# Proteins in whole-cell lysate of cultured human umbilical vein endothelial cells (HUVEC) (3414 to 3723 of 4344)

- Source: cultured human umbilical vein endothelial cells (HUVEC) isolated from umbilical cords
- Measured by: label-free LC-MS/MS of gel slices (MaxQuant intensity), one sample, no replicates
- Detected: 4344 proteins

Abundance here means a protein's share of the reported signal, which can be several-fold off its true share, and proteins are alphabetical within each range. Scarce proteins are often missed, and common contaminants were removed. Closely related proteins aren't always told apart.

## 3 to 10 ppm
- ABHD16A (Phosphatidylserine lipase ABHD16A)
- ABRAXAS2 (BRISC complex subunit Abraxas 2)
- ADGRL4 (Adhesion G protein-coupled receptor L4)
- AFG2B (ATPase family gene 2 protein homolog B)
- AK4 (Adenylate kinase 4, mitochondrial)
- AKAP8L (A-kinase anchor protein 8-like)
- ANKRD13A (Ankyrin repeat domain-containing protein 13A)
- ANTXR2 (Anthrax toxin receptor 2)
- AP1S2 (AP-1 complex subunit sigma-2)
- APLP2 (Amyloid beta precursor like protein 2)
- ARAP3 (Arf-GAP with Rho-GAP domain, ANK repeat and PH domain-containing protein 3)
- ARHGAP35 (Rho GTPase-activating protein 35)
- ARPIN (Arpin)
- ARSB (Arylsulfatase B)
- ASAP2 (Arf-GAP with SH3 domain, ANK repeat and PH domain-containing protein 2)
- ASNS (Asparagine synthetase [glutamine-hydrolyzing])
- ATP2B1 (Plasma membrane calcium-transporting ATPase 1)
- ATP6AP1 (V-type proton ATPase subunit S1)
- ATP6AP2 (Renin receptor)
- ATP6V0A2 (V-type proton ATPase 116 kDa subunit a 2)
- BACC1 (BPTF-associated chromatin complex component 1)
- BCHE (Cholinesterase)
- BLOC1S2 (Biogenesis of lysosome-related organelles complex 1 subunit 2)
- BNIP2 (BCL2/adenovirus E1B 19 kDa protein-interacting protein 2)
- BOD1L1 (Biorientation of chromosomes in cell division protein 1-like 1)
- BRD4 (Bromodomain-containing protein 4)
- C11orf54 (Ester hydrolase C11orf54)
- C11orf68 (UPF0696 protein C11orf68)
- C1GALT1 (Glycoprotein-N-acetylgalactosamine 3-beta-galactosyltransferase 1)
- C1QTNF5 (Complement C1q tumor necrosis factor-related protein 5)
- CAMK1 (Calcium/calmodulin-dependent protein kinase type 1)
- CANT1 (Soluble calcium-activated nucleotidase 1)
- CBL (E3 ubiquitin-protein ligase CBL)
- CCDC88A (Girdin)
- CCDC90B (Coiled-coil domain-containing protein 90B, mitochondrial)
- CCND1 (G1/S-specific cyclin-D1)
- CCNY (Cyclin-Y)
- CD14 (Monocyte differentiation antigen CD14)
- CD47 (Leukocyte surface antigen CD47)
- CDC42BPA (Serine/threonine-protein kinase MRCK alpha)
- CEP43 (Centrosomal protein 43)
- CFHR2 (Complement factor H-related protein 2)
- CHCHD1 (Small ribosomal subunit protein mS37)
- CHD2 (Chromodomain-helicase-DNA-binding protein 2)
- CHMP2B (Charged multivesicular body protein 2b)
- CLIC3 (Chloride intracellular channel protein 3)
- CMC2 (COX assembly mitochondrial protein 2 homolog)
- CMTR1 (Cap-specific mRNA (nucleoside-2'-O-)-methyltransferase 1)
- COA7 (Cytochrome c oxidase assembly factor 7)
- COG1 (Conserved oligomeric Golgi complex subunit 1)
- COL18A1 (Collagen alpha-1(XVIII) chain)
- COL1A2 (Collagen alpha-2(I) chain)
- COL6A1 (Collagen alpha-1(VI) chain)
- COMMD1 (COMM domain-containing protein 1)
- COPZ2 (Coatomer subunit zeta-2)
- COX7A2L (Cytochrome c oxidase subunit 7A2-like, mitochondrial)
- CPNE2 (Copine-2)
- CRNKL1 (Crooked neck-like protein 1)
- CROT (Peroxisomal carnitine O-octanoyltransferase)
- CTCF (Transcriptional repressor CTCF)
- CTSS (Cathepsin S)
- CYBC1 (Cytochrome b-245 chaperone 1)
- DAG1 (Dystroglycan 1)
- DCAKD (Dephospho-CoA kinase domain-containing protein)
- DDHD2 (Triacylglycerol hydrolase DDHD2)
- DDX51 (ATP-dependent RNA helicase DDX51)
- DHRS7 (Dehydrogenase/reductase SDR family member 7)
- DHX38 (Pre-mRNA-splicing factor ATP-dependent RNA helicase PRP16)
- DIS3L2 (DIS3-like exonuclease 2)
- DLG1 (Disks large homolog 1)
- DNAJC19 (Mitochondrial import inner membrane translocase subunit TIM14)
- DNASE1L1 (Deoxyribonuclease-1-like 1)
- DNASE2 (Deoxyribonuclease-2-alpha)
- DPH5 (Diphthine methyl ester synthase)
- DPYSL4 (Dihydropyrimidinase-related protein 4)
- DTNBP1 (Dysbindin)
- DYM (Dymeclin)
- DYRK1A/DYRK1B (Dual specificity tyrosine-phosphorylation-regulated kinase 1A)
- EIF2AK4 (eIF-2-alpha kinase GCN2)
- ERF (ETS domain-containing transcription factor ERF)
- ERG28 (Ergosterol biosynthetic protein 28 homolog)
- ESF1 (ESF1 homolog)
- EXOSC2 (Exosome complex component RRP4)
- FABP4 (Fatty acid-binding protein, adipocyte)
- FAM241A (Uncharacterized protein FAM241A)
- FLYWCH2 (FLYWCH family member 2)
- FNBP4 (Formin-binding protein 4)
- FNTB (Protein farnesyltransferase subunit beta)
- FRYL (Protein furry homolog-like)
- FTSJ3 (pre-rRNA 2'-O-ribose RNA methyltransferase FTSJ3)
- FXN (Frataxin, mitochondrial)
- GAA (Lysosomal alpha-glucosidase)
- GABPA (GA-binding protein alpha chain)
- GALK2 (N-acetylgalactosamine kinase)
- GALNS (N-acetylgalactosamine-6-sulfatase)
- GATA6 (Transcription factor GATA-6)
- GATD1 (Glutamine amidotransferase-like class 1 domain-containing protein 1)
- GCC2 (GRIP and coiled-coil domain-containing protein 2)
- GDE1 (Glycerophosphodiester phosphodiesterase 1)
- GET4 (Golgi to ER traffic protein 4 homolog)
- GGA1 (ADP-ribosylation factor-binding protein GGA1)
- GGA2 (ADP-ribosylation factor-binding protein GGA2)
- GIT2 (ARF GTPase-activating protein GIT2)
- GJA5 (Gap junction alpha-5 protein)
- GNB4 (Guanine nucleotide-binding protein subunit beta-4)
- GPKOW (G-patch domain and KOW motifs-containing protein)
- GPR107 (Protein GPR107)
- GPSM1 (G-protein-signaling modulator 1)
- GPX3 (Glutathione peroxidase 3)
- GRN (Progranulin)
- GSK3A (Glycogen synthase kinase-3 alpha)
- GTF2A2/ANKRD11 (Transcription initiation factor IIA subunit 2)
- GTF3C4 (General transcription factor 3C polypeptide 4)
- HEXIM1 (Protein HEXIM1)
- HGFAC (Hepatocyte growth factor activator serine protease)
- HIKESHI (Protein Hikeshi)
- HINT3 (Adenosine 5'-monophosphoramidase HINT3)
- HLA-E (HLA class I histocompatibility antigen, alpha chain E)
- HSPA2 (Heat shock-related 70 kDa protein 2)
- HYPK (Huntingtin-interacting protein K)
- IFI44 (Interferon-induced protein 44)
- IFT27 (Intraflagellar transport protein 27 homolog)
- IGFBP5 (Insulin-like growth factor-binding protein 5)
- IMP3 (U3 small nucleolar ribonucleoprotein protein IMP3)
- INTS9 (Integrator complex subunit 9)
- IRAK4 (Interleukin-1 receptor-associated kinase 4)
- ISOC2 (Isochorismatase domain-containing protein 2)
- ITM2B (Integral membrane protein 2B)
- ITPRID2 (Protein ITPRID2)
- ITPRIP (Inositol 1,4,5-trisphosphate receptor-interacting protein)
- KATNAL1 (Katanin p60 ATPase-containing subunit A-like 1)
- KIF11 (Kinesin-like protein KIF11)
- KIF13A (Kinesin-like protein KIF13A)
- KIF1C (Kinesin-like protein KIF1C)
- KIF20A (Kinesin-like protein KIF20A)
- KIF21A (Kinesin-like protein KIF21A)
- KIF3A (Kinesin-like protein KIF3A)
- KRAS (GTPase KRas)
- LACTB2 (Endoribonuclease LACTB2)
- LIPA (Lysosomal acid lipase/cholesteryl ester hydrolase)
- LMF2 (Lipase maturation factor 2)
- LRRC20 (Leucine-rich repeat-containing protein 20)
- LSM8 (U6 snRNA-associated Sm-like protein LSm8)
- MAD1L1 (Mitotic spindle assembly checkpoint protein MAD1)
- MAP4K5 (Mitogen-activated protein kinase kinase kinase kinase 5)
- MCAT (Malonyl-CoA-acyl carrier protein transacylase, mitochondrial)
- MCU (Calcium uniporter protein, mitochondrial)
- MEAK7 (MTOR-associated protein MEAK7)
- MED15 (Mediator of RNA polymerase II transcription subunit 15)
- MED20 (Mediator of RNA polymerase II transcription subunit 20)
- MEPCE (7SK snRNA methylphosphate capping enzyme)
- MGAT1 (Alpha-1,3-mannosyl-glycoprotein 2-beta-N-acetylglucosaminyltransferase)
- MICALL1 (MICAL-like protein 1)
- MINPP1 (Multiple inositol polyphosphate phosphatase 1)
- MLLT1 (Protein ENL)
- MMGT1 (ER membrane protein complex subunit 5)
- MMP2 (72 kDa type IV collagenase)
- MPHOSPH6 (M-phase phosphoprotein 6)
- MRPL16 (Large ribosomal subunit protein uL16m)
- MRPL30 (Large ribosomal subunit protein uL30m)
- MRPS10 (Small ribosomal subunit protein uS10m)
- MRPS14 (Small ribosomal subunit protein uS14m)
- MRPS33 (Small ribosomal subunit protein mS33)
- MSRA (Mitochondrial peptide methionine sulfoxide reductase)
- MSTO1 (Protein misato homolog 1)
- NAA16 (N-alpha-acetyltransferase 16, NatA auxiliary subunit)
- NAXE (NAD(P)H-hydrate epimerase)
- NCDN (Neurochondrin)
- NECTIN2 (Nectin-2)
- NEGR1 (Neuronal growth regulator 1)
- NELFA (Negative elongation factor A)
- NFYC (Nuclear transcription factor Y subunit gamma)
- NME4 (Nucleoside diphosphate kinase, mitochondrial)
- NME7 (Nucleoside diphosphate kinase homolog 7)
- NR3C1 (Glucocorticoid receptor)
- NRM (Nurim)
- NSMCE4A (Non-structural maintenance of chromosomes element 4 homolog A)
- NUDT1 (Oxidized purine nucleoside triphosphate hydrolase)
- NUDT16L1 (Tudor-interacting repair regulator protein)
- NUP58 (Nucleoporin p58/p45)
- PALS1 (Protein PALS1)
- PCM1 (Pericentriolar material 1 protein)
- PDPR (Pyruvate dehydrogenase phosphatase regulatory subunit, mitochondrial)
- PEF1 (Peflin)
- PHIP (PH-interacting protein)
- PIGR (Polymeric immunoglobulin receptor)
- PLD1 (Phospholipase D1)
- PLEKHO2 (Pleckstrin homology domain-containing family O member 2)
- PNKP (Bifunctional polynucleotide phosphatase/kinase)
- PODXL (Podocalyxin)
- POGLUT2 (Protein O-glucosyltransferase 2)
- POGZ (Pogo transposable element with ZNF domain)
- POLR1D (DNA-directed RNA polymerases I and III subunit RPAC2)
- POLR1F (DNA-directed RNA polymerase I subunit RPA43)
- PPIG (Peptidyl-prolyl cis-trans isomerase G)
- PPIL4 (Peptidyl-prolyl cis-trans isomerase-like 4)
- PPP6R2 (Serine/threonine-protein phosphatase 6 regulatory subunit 2)
- PPWD1 (Peptidylprolyl isomerase domain and WD repeat-containing protein 1)
- PRKAG1 (5'-AMP-activated protein kinase subunit gamma-1)
- PRP4K (Serine/threonine-protein kinase PRP4 homolog)
- QPCTL (Glutaminyl-peptide cyclotransferase-like protein)
- QTRT1 (Queuine tRNA-ribosyltransferase catalytic subunit 1)
- RAB24 (Ras-related protein Rab-24)
- RAB2B (Ras-related protein Rab-2B)
- RAB34 (Ras-related protein Rab-34)
- RAB43 (Ras-related protein Rab-43)
- RAB4B (Ras-related protein Rab-4B)
- RABEPK (Rab9 effector protein with kelch motifs)
- RABIF (Guanine nucleotide exchange factor MSS4)
- RAF1/ARAF (RAF proto-oncogene serine/threonine-protein kinase)
- RARS2 (Probable arginine--tRNA ligase, mitochondrial)
- RBBP9 (Serine hydrolase RBBP9)
- RBM5 (RNA-binding protein 5)
- RBPMS (RNA-binding protein with multiple splicing)
- RCC1L (RCC1-like G exchanging factor-like protein)
- RELCH (RAB11-binding protein RELCH)
- RFC4 (Replication factor C subunit 4)
- RGS10 (Regulator of G-protein signaling 10)
- RLIG1 (RNA ligase 1)
- RMND1 (Required for meiotic nuclear division protein 1 homolog)
- RNASE1 (Ribonuclease pancreatic)
- RNF214 (RING finger protein 214)
- RNF7 (RING-box protein 2)
- RPA3 (Replication protein A 14 kDa subunit)
- RPAP3 (RNA polymerase II-associated protein 3)
- RPP30 (Ribonuclease P protein subunit p30)
- RPS6KA1 (Ribosomal protein S6 kinase alpha-1)
- RPS6KB1 (Ribosomal protein S6 kinase beta-1)
- RPUSD2 (Pseudouridylate synthase RPUSD2)
- RSL24D1 (Probable ribosome biogenesis protein RLP24)
- RWDD4 (RWD domain-containing protein 4)
- SCAF4 (SR-related and CTD-associated factor 4)
- SCFD2 (Sec1 family domain-containing protein 2)
- SDSL (Serine dehydratase-like)
- SEC22A (Vesicle-trafficking protein SEC22a)
- SELENOK (Selenoprotein K)
- SENP3 (Sentrin-specific protease 3)
- SERINC1 (Serine incorporator 1)
- SERPINA10 (Protein Z-dependent protease inhibitor)
- SERPINB1 (Leukocyte elastase inhibitor)
- SETD7 (Histone-lysine N-methyltransferase SETD7)
- SHCBP1 (SHC SH2 domain-binding protein 1)
- SIGLEC16/SIGLEC10 (Sialic acid-binding Ig-like lectin 16)
- SIRT2 (NAD-dependent protein deacetylase sirtuin-2)
- SLC12A2 (Solute carrier family 12 member 2)
- SLC38A10 (Solute carrier family 38 member 10)
- SLC4A7 (Sodium bicarbonate cotransporter 3)
- SLC7A5 (Large neutral amino acids transporter small subunit 1)
- SLFN11 (Schlafen family member 11)
- SMAD1 (Mothers against decapentaplegic homolog 1)
- SMG9 (Nonsense-mediated mRNA decay factor SMG9)
- SMIM12 (Small integral membrane protein 12)
- SNF8 (Vacuolar-sorting protein SNF8)
- SPAG7 (Sperm-associated antigen 7)
- SPG21 (Maspardin)
- SPNS1 (Protein spinster homolog 1)
- SRGN (Serglycin)
- STAMBP (STAM-binding protein)
- STAU2 (Double-stranded RNA-binding protein Staufen homolog 2)
- STK25 (Serine/threonine-protein kinase 25)
- SUMF1 (Formylglycine-generating enzyme)
- SYVN1 (E3 ubiquitin-protein ligase synoviolin)
- SZRD1 (SUZ RNA-binding domain-containing)
- TAOK1 (Serine/threonine-protein kinase TAO1)
- TBC1D10B (TBC1 domain family member 10B)
- TERF2 (Telomeric repeat-binding factor 2)
- TGOLN2 (Trans-Golgi network integral membrane protein 2)
- THOC7 (THO complex subunit 7)
- TIMM8B (Mitochondrial import inner membrane translocase subunit Tim8 B)
- TLE5 (TLE family member 5)
- TMBIM6 (Bax inhibitor 1)
- TMEM65 (Transmembrane protein 65)
- TMUB1 (Transmembrane and ubiquitin-like domain-containing protein 1)
- TNS3 (Tensin-3)
- TOM1L2 (TOM1-like protein 2)
- TP53BP2 (Apoptosis-stimulating of p53 protein 2)
- TRAPPC2L (Trafficking protein particle complex subunit 2-like protein)
- TRRAP (Transformation/transcription domain-associated protein)
- TTF2 (Transcription termination factor 2)
- UBE2C (Ubiquitin-conjugating enzyme E2 C)
- UBE2J1 (Ubiquitin-conjugating enzyme E2 J1)
- UBE2R2 (Ubiquitin-conjugating enzyme E2 R2)
- UBQLN4 (Ubiquilin-4)
- UBR1 (E3 ubiquitin-protein ligase UBR1)
- UPP1 (Uridine phosphorylase 1)
- UQCC2 (Ubiquinol-cytochrome c reductase complex assembly factor 2)
- UQCR10 (Cytochrome b-c1 complex subunit 9)
- USE1 (Vesicle transport protein USE1)
- USP3 (Ubiquitin carboxyl-terminal hydrolase 3)
- USP4 (Ubiquitin carboxyl-terminal hydrolase 4)
- USP8 (Ubiquitin carboxyl-terminal hydrolase 8)
- VAC14 (Protein VAC14 homolog)
- VAMP5 (Vesicle-associated membrane protein 5)
- VPS18 (Vacuolar protein sorting-associated protein 18 homolog)
- VPS52 (Vacuolar protein sorting-associated protein 52 homolog)
- VTI1A (Vesicle transport through interaction with t-SNAREs homolog 1A)
- VWA8 (von Willebrand factor A domain-containing protein 8)
- WDHD1 (WD repeat and HMG-box DNA-binding protein 1)
- WDR5 (WD repeat-containing protein 5)
- WDR70 (WD repeat-containing protein 70)
- XRCC1 (DNA repair protein XRCC1)
- YAP1 (Transcriptional coactivator YAP1)
- YRDC (Threonylcarbamoyl-AMP synthase)
- YTHDC2 (3'-5' RNA helicase YTHDC2)
- ZC3H11A (Zinc finger CCCH domain-containing protein 11A)
- ZC3H18 (Zinc finger CCCH domain-containing protein 18)
- ZC3HAV1L (Zinc finger CCCH-type antiviral protein 1-like)
- ZFAND1 (AN1-type zinc finger protein 1)
- ZNF593 (Zinc finger protein 593)
- ZNFX1 (NFX1-type zinc finger-containing protein 1)